**Caenorhabditis elegans CELE_F01D5.5 – ShKT domain-containing protein**

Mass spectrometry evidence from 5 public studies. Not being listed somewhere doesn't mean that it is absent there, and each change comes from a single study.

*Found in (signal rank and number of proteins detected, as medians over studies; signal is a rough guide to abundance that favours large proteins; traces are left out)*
- whole body [rank 2400 of 4900 (2 studies, 2200 to 2600)]
- whole animal [rank 2900 of 4300 (1 study)]

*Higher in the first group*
- UV-B (60 mJ/cm2, 6 h) vs mock treatment — whole L1 larvae of Caenorhabditis elegans (wild type N2) — 2.8× (n=5)
- UV-B (60 mJ/cm2, 6 h) vs mock treatment — whole L1 larvae of Caenorhabditis elegans lin-52(n771) mutants — 3.1× (n=5)
- day 5 vs day 1 of adulthood, wild type — whole adult C. elegans worms — 3.6× (n=4)

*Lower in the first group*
- cisplatin (300 ug/ml, 6 h) vs untreated, in sek-1 mutants — 1-day-old adult Caenorhabditis elegans sek-1 mutant worms — 2× (n=4)